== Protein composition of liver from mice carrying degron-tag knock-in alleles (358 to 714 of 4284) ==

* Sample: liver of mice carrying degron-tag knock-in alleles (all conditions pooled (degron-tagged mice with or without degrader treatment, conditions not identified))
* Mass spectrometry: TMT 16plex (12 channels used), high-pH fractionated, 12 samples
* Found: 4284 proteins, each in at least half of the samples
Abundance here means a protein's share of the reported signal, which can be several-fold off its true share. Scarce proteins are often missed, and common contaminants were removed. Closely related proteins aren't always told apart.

358. Eef1g – Elongation factor 1-gamma [680 ppm]
359. Keg1 – Glycine N-acyltransferase-like protein Keg1 [680 ppm]
360. Cbr1 – Carbonyl reductase [NADPH] 1 [670 ppm]
361. Psmc3 – 26S proteasome regulatory subunit 6A [670 ppm]
362. Cyp2c70 – Cytochrome P450 2C70 [670 ppm]
363. Cox5a – Cytochrome c oxidase subunit 5A, mitochondrial [670 ppm]
364. H1-4 – Histone H1.4 [670 ppm]
365. Uggt1 – UDP-glucose:glycoprotein glucosyltransferase 1 [670 ppm]
366. Pdcd6ip – Programmed cell death 6-interacting protein [670 ppm]
367. Iigp1 – Interferon-inducible GTPase 1 [660 ppm]
368. Gpt2 – Alanine aminotransferase 2 [660 ppm]
369. Letm1 – Mitochondrial proton/calcium exchanger protein [660 ppm]
370. Ak3 – GTP:AMP phosphotransferase AK3, mitochondrial [660 ppm]
371. Fmo1 – Flavin-containing monooxygenase 1 [650 ppm]
372. Agxt2 – Alanine--glyoxylate aminotransferase 2, mitochondrial [650 ppm]
373. Nars1 – Asparagine--tRNA ligase, cytoplasmic [650 ppm]
374. Hmgcl – Hydroxymethylglutaryl-CoA lyase, mitochondrial [650 ppm]
375. Rps4x – Small ribosomal subunit protein eS4 [650 ppm]
376. Rpl7a – Large ribosomal subunit protein eL8 [650 ppm]
377. Aldh5a1 – Succinate-semialdehyde dehydrogenase, mitochondrial [640 ppm]
378. Pfn1 – Profilin-1 [640 ppm]
379. Pdia5 – Protein disulfide-isomerase A5 [640 ppm]
380. Cndp2 – Cytosolic non-specific dipeptidase [640 ppm]
381. Copb2 – Coatomer subunit beta' [640 ppm]
382. Vdac2 – Non-selective voltage-gated ion channel VDAC2 [640 ppm]
383. Rps3a – Small ribosomal subunit protein eS1 [640 ppm]
384. Gldc – Glycine dehydrogenase (decarboxylating), mitochondrial [640 ppm]
385. Mia3 – Transport and Golgi organization protein 1 homolog [640 ppm]
386. Acaa1b – 3-ketoacyl-CoA thiolase B, peroxisomal [640 ppm]
387. Lcp1 – Plastin-2 [630 ppm]
388. Prodh – Proline dehydrogenase 1, mitochondrial [630 ppm]
389. Cct5 – T-complex protein 1 subunit epsilon [630 ppm]
390. Syncrip – Heterogeneous nuclear ribonucleoprotein Q [630 ppm]
391. Cyp4a12a – Cytochrome P450 4A12A [630 ppm]
392. Eppk1 – Epiplakin [630 ppm]
393. Ftl1 – Ferritin light chain 1 [630 ppm]
394. C4b/C4a – Complement C4-B [630 ppm]
395. Alcam – CD166 antigen [630 ppm]
396. Bhmt2 – S-methylmethionine--homocysteine S-methyltransferase BHMT2 [630 ppm]
397. Immt – MICOS complex subunit Mic60 [630 ppm]
398. Slc25a20 – Mitochondrial carnitine/acylcarnitine carrier protein [630 ppm]
399. Mccc1 – Methylcrotonoyl-CoA carboxylase subunit alpha, mitochondrial [620 ppm]
400. Sqor – Sulfide:quinone oxidoreductase, mitochondrial [620 ppm]
401. Ndufa10 – NADH dehydrogenase [ubiquinone] 1 alpha subcomplex subunit 10, mitochondrial [620 ppm]
402. Hspe1 – 10 kDa heat shock protein, mitochondrial [620 ppm]
403. Xylb – Xylulose kinase [620 ppm]
404. Pnp – Purine nucleoside phosphorylase [620 ppm]
405. Rpl7 – Large ribosomal subunit protein uL30 [610 ppm]
406. Eif5a – Eukaryotic translation initiation factor 5A-1 [610 ppm]
407. Ctnna1 – Catenin alpha-1 [610 ppm]
408. Gatd3 – Glutamine amidotransferase-like class 1 domain-containing protein 3, mitochondrial [610 ppm]
409. Flna – Filamin-A [610 ppm]
410. Suclg1 – Succinate--CoA ligase [ADP/GDP-forming] subunit alpha, mitochondrial [610 ppm]
411. Hint1 – Adenosine 5'-monophosphoramidase HINT1 [610 ppm]
412. Dsp – Desmoplakin [610 ppm]
413. Aox3 – Aldehyde oxidase 3 [610 ppm]
414. Opa1 – Dynamin-like GTPase OPA1, mitochondrial [610 ppm]
415. Rps11 – Small ribosomal subunit protein uS17 [610 ppm]
416. Cpox – Oxygen-dependent coproporphyrinogen-III oxidase, mitochondrial [610 ppm]
417. Msra – Mitochondrial peptide methionine sulfoxide reductase [610 ppm]
418. Rps8 – Small ribosomal subunit protein eS8 [610 ppm]
419. Ddx3x/D1Pas1 – ATP-dependent RNA helicase DDX3X [610 ppm]
420. Ndufs2 – NADH dehydrogenase [ubiquinone] iron-sulfur protein 2, mitochondrial [600 ppm]
421. Psmd2 – 26S proteasome non-ATPase regulatory subunit 2 [600 ppm]
422. Vars1 – Valine--tRNA ligase [600 ppm]
423. Cs – Citrate synthase, mitochondrial [600 ppm]
424. Oplah – 5-oxoprolinase [600 ppm]
425. Abcc2 – ATP-binding cassette sub-family C member 2 [600 ppm]
426. Psme1 – Proteasome activator complex subunit 1 [600 ppm]
427. Tpp2 – Tripeptidyl-peptidase 2 [600 ppm]
428. Sult2a8 – Sulfotransferase 2A8 [590 ppm]
429. Park7 – Parkinson disease protein 7 homolog [590 ppm]
430. Atp11c – Phospholipid-transporting ATPase 11C [590 ppm]
431. Mccc2 – Methylcrotonoyl-CoA carboxylase beta chain, mitochondrial [590 ppm]
432. Vim – Vimentin [590 ppm]
433. Pa2g4 – Proliferation-associated protein 2G4 [590 ppm]
434. Cpt1a – Carnitine O-palmitoyltransferase 1, liver isoform [590 ppm]
435. Cald1 – Caldesmon 1 [590 ppm]
436. Ddb1 – DNA damage-binding protein 1 [590 ppm]
437. Ppp2r1a – Serine/threonine-protein phosphatase 2A 65 kDa regulatory subunit A alpha isoform [580 ppm]
438. Sult1a1 – Sulfotransferase 1A1 [580 ppm]
439. Amdhd1 – Probable imidazolonepropionase [580 ppm]
440. Dhrs1 – Dehydrogenase/reductase SDR family member 1 [580 ppm]
441. Amacr – Alpha-methylacyl-CoA racemase [580 ppm]
442. Cct7 – T-complex protein 1 subunit eta [570 ppm]
443. Lmna – Prelamin-A/C [570 ppm]
444. Slc25a15 – Mitochondrial ornithine transporter 1 [570 ppm]
445. Cox5b – Cytochrome c oxidase subunit 5B, mitochondrial [570 ppm]
446. Gpd2 – Glycerol-3-phosphate dehydrogenase, mitochondrial [570 ppm]
447. Wdr1 – WD repeat-containing protein 1 [570 ppm]
448. Clpx – ATP-dependent clpX-like chaperone, mitochondrial [570 ppm]
449. Gys2 – Glycogen [starch] synthase, liver [570 ppm]
450. Sds – L-serine dehydratase/L-threonine deaminase [560 ppm]
451. Copg1 – Coatomer subunit gamma-1 [560 ppm]
452. Eci1 – Enoyl-CoA delta isomerase 1, mitochondrial [560 ppm]
453. Acss2 – Acetyl-coenzyme A synthetase, cytoplasmic [560 ppm]
454. Psma7 – Proteasome subunit alpha type-7 [560 ppm]
455. Cycs – Cytochrome c, somatic [560 ppm]
456. Psma6 – Proteasome subunit alpha type-6 [560 ppm]
457. Sod1 – Superoxide dismutase [Cu-Zn] [550 ppm]
458. Cfh – Complement factor H [550 ppm]
459. Hagh – Hydroxyacylglutathione hydrolase, mitochondrial [550 ppm]
460. Hnrnpl – Heterogeneous nuclear ribonucleoprotein L [550 ppm]
461. Rpl6 – Large ribosomal subunit protein eL6 [550 ppm]
462. Nampt – Nicotinamide phosphoribosyltransferase [550 ppm]
463. Ces2e – Pyrethroid hydrolase Ces2e [550 ppm]
464. Pecr – Peroxisomal trans-2-enoyl-CoA reductase [550 ppm]
465. Dhdh – Trans-1,2-dihydrobenzene-1,2-diol dehydrogenase [550 ppm]
466. Vdac3 – Non-selective voltage-gated ion channel VDAC3 [540 ppm]
467. Sec14l4 – SEC14-like protein 4 [540 ppm]
468. Rtcb – RNA-splicing ligase RtcB homolog [540 ppm]
469. Coq8a – Atypical kinase COQ8A, mitochondrial [540 ppm]
470. Cct2 – T-complex protein 1 subunit beta [540 ppm]
471. Gclc – Glutamate--cysteine ligase catalytic subunit [540 ppm]
472. Gcn1 – Stalled ribosome sensor GCN1 [540 ppm]
473. Uqcrb – Cytochrome b-c1 complex subunit 7 [540 ppm]
474. Ap2b1 – AP-2 complex subunit beta [540 ppm]
475. Bckdhb – 2-oxoisovalerate dehydrogenase subunit beta, mitochondrial [540 ppm]
476. Atad3a – ATPase family AAA domain-containing protein 3A [530 ppm]
477. Eci2 – Enoyl-CoA delta isomerase 2 [530 ppm]
478. Pccb – Propionyl-CoA carboxylase beta chain, mitochondrial [530 ppm]
479. Hnrnpk – Heterogeneous nuclear ribonucleoprotein K [530 ppm]
480. Pdia6 – Protein disulfide-isomerase A6 [530 ppm]
481. Nme1 – Nucleoside diphosphate kinase A [530 ppm]
482. Ywhaz – 14-3-3 protein zeta/delta [530 ppm]
483. Serbp1 – SERPINE1 mRNA-binding protein 1 [520 ppm]
484. Cyp27a1 – Sterol 26-hydroxylase, mitochondrial [520 ppm]
485. Fkbp4 – Peptidyl-prolyl cis-trans isomerase FKBP4 [520 ppm]
486. Eif4g1 – Eukaryotic translation initiation factor 4 gamma 1 [520 ppm]
487. Ap2a2 – AP-2 complex subunit alpha-2 [520 ppm]
488. Anxa5 – Annexin A5 [520 ppm]
489. Tmt1b – Thiol S-methyltransferase TMT1B [520 ppm]
490. Sec23a – Protein transport protein Sec23A [520 ppm]
491. Serpinc1 – Antithrombin-III [520 ppm]
492. Iars1 – Isoleucine--tRNA ligase, cytoplasmic [520 ppm]
493. Csad – Cysteine sulfinic acid decarboxylase [520 ppm]
494. Pdzk1 – Na(+)/H(+) exchange regulatory cofactor NHE-RF3 [520 ppm]
495. Gckr – Glucokinase regulatory protein [520 ppm]
496. Atp1b1 – Sodium/potassium-transporting ATPase subunit beta-1 [510 ppm]
497. Eef1b – Elongation factor 1-beta [510 ppm]
498. Cct6a – T-complex protein 1 subunit zeta [510 ppm]
499. Adhfe1 – Hydroxyacid-oxoacid transhydrogenase, mitochondrial [510 ppm]
500. Fga – Fibrinogen alpha chain [510 ppm]
501. Eef1d – Elongation factor 1-delta [510 ppm]
502. Abca6 – ATP-binding cassette sub-family A member 6 [510 ppm]
503. Tubb2a/Tubb2b – Tubulin beta-2A chain [510 ppm]
504. Cyp2d22 – Cytochrome P450 [500 ppm]
505. Ech1 – Delta(3,5)-Delta(2,4)-dienoyl-CoA isomerase, mitochondrial [500 ppm]
506. Gk – Glycerol kinase [500 ppm]
507. Cp – Ceruloplasmin [500 ppm]
508. Utrn – Utrophin [500 ppm]
509. Rplp0 – Large ribosomal subunit protein uL10 [500 ppm]
510. Spr – Sepiapterin reductase [500 ppm]
511. Eif2s3x – Eukaryotic translation initiation factor 2 subunit 3, X-linked [500 ppm]
512. Erap1 – Endoplasmic reticulum aminopeptidase 1 [500 ppm]
513. Itgb1 – Integrin beta-1 [500 ppm]
514. Dlat – Dihydrolipoyllysine-residue acetyltransferase component of pyruvate dehydrogenase complex, mitochondrial [500 ppm]
515. Pbld1 – Phenazine biosynthesis-like domain-containing protein 1 [500 ppm]
516. Agxt – Alanine--glyoxylate aminotransferase [500 ppm]
517. Pgrmc1 – Membrane-associated progesterone receptor component 1 [490 ppm]
518. Snx5 – Sorting nexin-5 [490 ppm]
519. Ndufv2 – NADH dehydrogenase [ubiquinone] flavoprotein 2, mitochondrial [490 ppm]
520. Ppid – Peptidyl-prolyl cis-trans isomerase D [490 ppm]
521. Hp – Haptoglobin [490 ppm]
522. Rpl23a – Large ribosomal subunit protein uL23 [490 ppm]
523. Anp32a – Acidic leucine-rich nuclear phosphoprotein 32 family member A [490 ppm]
524. Anxa2 – Annexin A2 [490 ppm]
525. Rnh1 – Ribonuclease inhibitor [490 ppm]
526. Cand1 – Cullin-associated NEDD8-dissociated protein 1 [490 ppm]
527. Actn1 – Alpha-actinin-1 [490 ppm]
528. Pdha1 – Pyruvate dehydrogenase E1 component subunit alpha, somatic form, mitochondrial [490 ppm]
529. Eif3b – Eukaryotic translation initiation factor 3 subunit B [480 ppm]
530. Ugt2b34 – UDP-glucuronosyltransferase [480 ppm]
531. Dpp4 – Dipeptidyl peptidase 4 [480 ppm]
532. Tcp1 – T-complex protein 1 subunit alpha [480 ppm]
533. Acsm3 – Acyl-coenzyme A synthetase ACSM3, mitochondrial [480 ppm]
534. Aacs – Acetoacetyl-CoA synthetase [480 ppm]
535. Aldoa – Fructose-bisphosphate aldolase A [480 ppm]
536. Kynu – Kynureninase [480 ppm]
537. Txndc5 – Thioredoxin domain-containing protein 5 [480 ppm]
538. Ifi47 – GTP-binding protein [480 ppm]
539. Pcbp1 – Poly(rC)-binding protein 1 [480 ppm]
540. Hnrnpd – Heterogeneous nuclear ribonucleoprotein D0 [470 ppm]
541. Kyat3 – Kynurenine--oxoglutarate transaminase 3 [470 ppm]
542. Hsd17b10 – 3-hydroxyacyl-CoA dehydrogenase type-2 [470 ppm]
543. Ddx5 – Probable ATP-dependent RNA helicase DDX5 [470 ppm]
544. Prep – Prolyl endopeptidase [470 ppm]
545. Atp5po – ATP synthase peripheral stalk subunit OSCP, mitochondrial [470 ppm]
546. Uso1 – General vesicular transport factor p115 [470 ppm]
547. H6pd – GDH/6PGL endoplasmic bifunctional protein [470 ppm]
548. Dld – Dihydrolipoyl dehydrogenase, mitochondrial [470 ppm]
549. Pdhb – Pyruvate dehydrogenase E1 component subunit beta, mitochondrial [470 ppm]
550. Suox – Sulfite oxidase, mitochondrial [470 ppm]
551. Hsd17b13 – 17-beta-hydroxysteroid dehydrogenase 13 [470 ppm]
552. Lman1 – Protein ERGIC-53 [470 ppm]
553. Yars1 – Tyrosine--tRNA ligase, cytoplasmic [470 ppm]
554. Myo1b – Unconventional myosin-Ib [460 ppm]
555. Acacb – Acetyl-CoA carboxylase 2 [460 ppm]
556. Cyp2d9 – Cytochrome P450 2D9 [460 ppm]
557. Tjp1 – Tight junction protein 1 [460 ppm]
558. H2-K1 – H-2 class I histocompatibility antigen, K-B alpha chain [460 ppm]
559. Lgals9 – Galectin-9 [460 ppm]
560. Gls2 – Glutaminase liver isoform, mitochondrial [460 ppm]
561. Kif13b – Kinesin family member 13B [460 ppm]
562. Cryz – Quinone oxidoreductase [460 ppm]
563. Hoga1 – 4-hydroxy-2-oxoglutarate aldolase, mitochondrial [460 ppm]
564. Acadsb – Short/branched chain specific acyl-CoA dehydrogenase, mitochondrial [460 ppm]
565. A1cf – APOBEC1 complementation factor [460 ppm]
566. Calu – Calumenin [460 ppm]
567. Arhgdia – Rho GDP-dissociation inhibitor 1 [460 ppm]
568. Cobll1 – Cordon-bleu protein-like 1 [460 ppm]
569. Upf1 – Regulator of nonsense transcripts 1 [450 ppm]
570. Mpst – 3-mercaptopyruvate sulfurtransferase [450 ppm]
571. Hdgf – Hepatoma-derived growth factor [450 ppm]
572. Cyp2j5 – Cytochrome P450 2J5 [450 ppm]
573. Cisd1 – CDGSH iron-sulfur domain-containing protein 1 [450 ppm]
574. Psmd13 – 26S proteasome non-ATPase regulatory subunit 13 [450 ppm]
575. Naprt – Nicotinate phosphoribosyltransferase [450 ppm]
576. Ola1 – Obg-like ATPase 1 [450 ppm]
577. Clybl – Citramalyl-CoA lyase, mitochondrial [450 ppm]
578. Ptbp1 – Polypyrimidine tract-binding protein 1 [450 ppm]
579. Rps12 – Small ribosomal subunit protein eS12 [450 ppm]
580. Erp44 – Endoplasmic reticulum resident protein 44 [450 ppm]
581. Rps5 – Small ribosomal subunit protein uS7 [450 ppm]
582. Cox6c – Cytochrome c oxidase subunit 6C [440 ppm]
583. Acy3 – N-acyl-aromatic-L-amino acid amidohydrolase (carboxylate-forming) [440 ppm]
584. Ugt2b36 – UDP-glucuronosyltransferase [440 ppm]
585. Qprt – Nicotinate-nucleotide pyrophosphorylase [carboxylating] [440 ppm]
586. Paics – Bifunctional phosphoribosylaminoimidazole carboxylase/phosphoribosylaminoimidazole succinocarboxamide synthetase [440 ppm]
587. Dhrs4 – Dehydrogenase/reductase SDR family member 4 [440 ppm]
588. Acad8 – Isobutyryl-CoA dehydrogenase, mitochondrial [440 ppm]
589. Kng1 – Kininogen-1 [440 ppm]
590. Uqcrfs1 – Cytochrome b-c1 complex subunit Rieske, mitochondrial [440 ppm]
591. Ttc38 – Tetratricopeptide repeat protein 38 [440 ppm]
592. Txnl1 – Thioredoxin-like protein 1 [440 ppm]
593. Rpl9 – Large ribosomal subunit protein uL6 [440 ppm]
594. Usp5 – Ubiquitin carboxyl-terminal hydrolase 5 [440 ppm]
595. Alad – Delta-aminolevulinic acid dehydratase [440 ppm]
596. Prdx3 – Thioredoxin-dependent peroxide reductase, mitochondrial [430 ppm]
597. Iah1 – Isoamyl acetate-hydrolyzing esterase 1 homolog [430 ppm]
598. Ldhd – Probable D-lactate dehydrogenase, mitochondrial [430 ppm]
599. Glod4 – Glyoxalase domain-containing protein 4 [430 ppm]
600. Mtch2 – Mitochondrial carrier homolog 2 [430 ppm]
601. Nadk2 – NAD kinase 2, mitochondrial [430 ppm]
602. Phyh – Phytanoyl-CoA dioxygenase, peroxisomal [430 ppm]
603. Khsrp – Far upstream element-binding protein 2 [430 ppm]
604. Pitrm1 – Presequence protease, mitochondrial [430 ppm]
605. Mif – Macrophage migration inhibitory factor [430 ppm]
606. Rpl8 – Large ribosomal subunit protein uL2 [430 ppm]
607. Eea1 – Early endosome antigen 1 [430 ppm]
608. Ahnak – AHNAK nucleoprotein [430 ppm]
609. Upb1 – Beta-ureidopropionase [430 ppm]
610. Ethe1 – Persulfide dioxygenase ETHE1, mitochondrial [420 ppm]
611. Rpn2 – Dolichyl-diphosphooligosaccharide--protein glycosyltransferase subunit 2 [420 ppm]
612. Psmd11 – 26S proteasome non-ATPase regulatory subunit 11 [420 ppm]
613. Macroh2a1 – Core histone macro-H2A.1 [420 ppm]
614. Man2a1 – Alpha-mannosidase 2 [420 ppm]
615. Mvp – Major vault protein [420 ppm]
616. Grn – Progranulin [420 ppm]
617. Acot12 – Acetyl-coenzyme A thioesterase [420 ppm]
618. Sephs2 – Selenide, water dikinase 2 [420 ppm]
619. Txnrd1 – Thioredoxin reductase 1, cytoplasmic [420 ppm]
620. Lactb2 – Endoribonuclease LACTB2 [420 ppm]
621. Atp5f1c – ATP synthase F(1) complex subunit gamma, mitochondrial [420 ppm]
622. C1qbp – Complement component 1 Q subcomponent-binding protein, mitochondrial [420 ppm]
623. Ddah1 – N(G),N(G)-dimethylarginine dimethylaminohydrolase 1 [420 ppm]
624. Dnaja1 – DnaJ homolog subfamily A member 1 [420 ppm]
625. Tomm70 – Mitochondrial import receptor subunit TOM70 [420 ppm]
626. Kars1 – Lysine--tRNA ligase [420 ppm]
627. Gamt – Guanidinoacetate N-methyltransferase [420 ppm]
628. Cmpk1 – UMP-CMP kinase [420 ppm]
629. Lmnb1 – Lamin-B1 [420 ppm]
630. Iars2 – Isoleucine--tRNA ligase, mitochondrial [420 ppm]
631. Ide – Insulin-degrading enzyme [410 ppm]
632. Rps17 – Small ribosomal subunit protein eS17 [410 ppm]
633. Prkcsh – Glucosidase 2 subunit beta [410 ppm]
634. Abce1 – ATP-binding cassette sub-family E member 1 [410 ppm]
635. Psmc5 – 26S proteasome regulatory subunit 8 [410 ppm]
636. Acad10 – Acyl-CoA dehydrogenase family member 10 [410 ppm]
637. Anpep – Aminopeptidase N [410 ppm]
638. Rpl15 – Large ribosomal subunit protein eL15 [410 ppm]
639. Sfpq – Splicing factor, proline- and glutamine-rich [410 ppm]
640. Lactb – Serine beta-lactamase-like protein LACTB, mitochondrial [410 ppm]
641. Mlycd – Malonyl-CoA decarboxylase, mitochondrial [410 ppm]
642. Snrnp200 – U5 small nuclear ribonucleoprotein 200 kDa helicase [410 ppm]
643. Ctnnd1 – Catenin delta-1 [410 ppm]
644. Psmd12 – 26S proteasome non-ATPase regulatory subunit 12 [410 ppm]
645. Hnrnpc – Heterogeneous nuclear ribonucleoproteins C1/C2 [410 ppm]
646. Psmc4 – 26S proteasome regulatory subunit 6B [400 ppm]
647. Ca2 – Carbonic anhydrase 2 [400 ppm]
648. Apoa4 – Apolipoprotein A-IV [400 ppm]
649. Nomo1 – BOS complex subunit NOMO1 [400 ppm]
650. Ran – GTP-binding nuclear protein Ran [400 ppm]
651. Tpm3-rs7 – Tropomyosin 3, related sequence 7 [400 ppm]
652. Ddost – Dolichyl-diphosphooligosaccharide--protein glycosyltransferase 48 kDa subunit [400 ppm]
653. Mtarc1 – Mitochondrial amidoxime-reducing component 1 [400 ppm]
654. Hnrnpf – Heterogeneous nuclear ribonucleoprotein F [400 ppm]
655. Bbox1 – Gamma-butyrobetaine dioxygenase [400 ppm]
656. Isoc1 – Isochorismatase domain-containing protein 1 [400 ppm]
657. Qars1 – Glutamine--tRNA ligase [400 ppm]
658. Gsta4 – Glutathione S-transferase A4 [400 ppm]
659. Inhca – Inhibitor of carbonic anhydrase [400 ppm]
660. Ndufs6 – NADH dehydrogenase [ubiquinone] iron-sulfur protein 6, mitochondrial [400 ppm]
661. Fkbp3 – Peptidyl-prolyl cis-trans isomerase FKBP3 [400 ppm]
662. Psma5 – Proteasome subunit alpha type-5 [400 ppm]
663. Rpl11 – Large ribosomal subunit protein uL5 [400 ppm]
664. Ndufb10 – NADH dehydrogenase [ubiquinone] 1 beta subcomplex subunit 10 [400 ppm]
665. Tmt1a – Methyltransferase like 7A1 [400 ppm]
666. Baat – Bile acid-CoA:amino acid N-acyltransferase [390 ppm]
667. Sar1b – Small COPII coat GTPase SAR1B [390 ppm]
668. Blmh – Bleomycin hydrolase [390 ppm]
669. Idh3a – Isocitrate dehydrogenase [NAD] subunit alpha, mitochondrial [390 ppm]
670. Psmc6 – 26S proteasome regulatory subunit 10B [390 ppm]
671. Gsto1 – Glutathione S-transferase omega-1 [390 ppm]
672. Srsf1 – Serine/arginine-rich splicing factor 1 [390 ppm]
673. Ehd1 – EH domain-containing protein 1 [390 ppm]
674. Rps15 – Small ribosomal subunit protein uS19 [390 ppm]
675. Nherf1 – Na(+)/H(+) exchange regulatory cofactor NHE-RF1 [390 ppm]
676. Hsdl2 – Hydroxysteroid dehydrogenase-like protein 2 [390 ppm]
677. Nme2 – Nucleoside diphosphate kinase B [390 ppm]
678. Blvrb – Flavin reductase (NADPH) [390 ppm]
679. Dnaja2 – DnaJ homolog subfamily A member 2 [390 ppm]
680. Ywhag – 14-3-3 protein gamma [390 ppm]
681. Ces1e – Carboxylesterase 1E [390 ppm]
682. Hnrnpm – Heterogeneous nuclear ribonucleoprotein M [390 ppm]
683. Ddx1 – ATP-dependent RNA helicase DDX1 [380 ppm]
684. Tpt1 – Translationally-controlled tumor protein [380 ppm]
685. Usp14 – Ubiquitin carboxyl-terminal hydrolase 14 [380 ppm]
686. Rpl38 – Large ribosomal subunit protein eL38 [380 ppm]
687. Bcap31 – B-cell receptor-associated protein 31 [380 ppm]
688. Lasp1 – LIM and SH3 domain protein 1 [380 ppm]
689. Fech – Ferrochelatase, mitochondrial [380 ppm]
690. Taldo1 – Transaldolase [380 ppm]
691. Rps19 – Small ribosomal subunit protein eS19 [380 ppm]
692. Pgd – 6-phosphogluconate dehydrogenase, decarboxylating [380 ppm]
693. Rps13 – Small ribosomal subunit protein uS15 [380 ppm]
694. Rab7a – Ras-related protein Rab-7a [380 ppm]
695. Col6a1 – Collagen alpha-1(VI) chain [370 ppm]
696. Rps7 – Small ribosomal subunit protein eS7 [370 ppm]
697. Idi1 – Isopentenyl-diphosphate Delta-isomerase 1 [370 ppm]
698. Csde1 – Cold shock domain-containing protein E1 [370 ppm]
699. Akr7a2 – Aflatoxin B1 aldehyde reductase member 2 [370 ppm]
700. Dpysl2 – Dihydropyrimidinase-related protein 2 [370 ppm]
701. Rpl23 – Large ribosomal subunit protein uL14 [370 ppm]
702. Gart – Trifunctional purine biosynthetic protein adenosine-3 [370 ppm]
703. Hsph1 – Heat shock protein 105 kDa [370 ppm]
704. Gcat – 2-amino-3-ketobutyrate coenzyme A ligase, mitochondrial [370 ppm]
705. Sod2 – Superoxide dismutase [Mn], mitochondrial [370 ppm]
706. Aadat – Kynurenine/alpha-aminoadipate aminotransferase, mitochondrial [370 ppm]
707. Chchd3 – MICOS complex subunit Mic19 [370 ppm]
708. Arf1/Arf3 – ADP-ribosylation factor 1 [370 ppm]
709. Myl6 – Myosin light polypeptide 6 [370 ppm]
710. Tecr – Very-long-chain enoyl-CoA reductase [370 ppm]
711. Gfm1 – Elongation factor G, mitochondrial [370 ppm]
712. Farsb – Phenylalanine--tRNA ligase beta subunit [370 ppm]
713. Txnrd2 – Thioredoxin reductase 2, mitochondrial [360 ppm]
714. Dnm1l – Dynamin-1-like protein [360 ppm]